Chlamydomonas reinhardtii FOX1, Ferroxidase-like protein

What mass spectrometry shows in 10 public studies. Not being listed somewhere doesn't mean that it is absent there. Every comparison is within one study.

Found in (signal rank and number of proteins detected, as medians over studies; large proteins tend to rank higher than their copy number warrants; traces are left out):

* cultured cells  rank 330 of 1900 (8 studies, middle half 240 to 630)

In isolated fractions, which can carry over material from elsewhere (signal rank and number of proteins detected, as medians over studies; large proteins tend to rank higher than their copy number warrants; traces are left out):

* cultured cells, extracellular vesicles  rank 130 of 1400 (1 study)
* cultured cells, thylakoid membranes  rank 270 of 1300 (1 study)

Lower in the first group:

* cultures of Chlamydomonas reinhardtii low-starch strain CC-4325 sta1-1 grown in TAP medium | 0.2 M NaCl for 18 h vs onset of NaCl stress (0 h) | 1.4× (n=2)
* Chlamydomonas reinhardtii cells grown photoautotrophically in TP medium (strains CC-124, CC-125 and CC-4375 IFT46::YFP) | high light for 24 h vs normal light | 2.5× (n=12)

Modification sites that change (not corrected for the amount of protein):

* S11 phosphorylation (Cre09.g393150.t1.2): Chlamydomonas reinhardtii cells grown photoautotrophically in TP medium (strains CC-124, CC-125 and CC-4375 IFT46::YFP) | high light for 24 h vs normal light | 6.1× lower (n=12)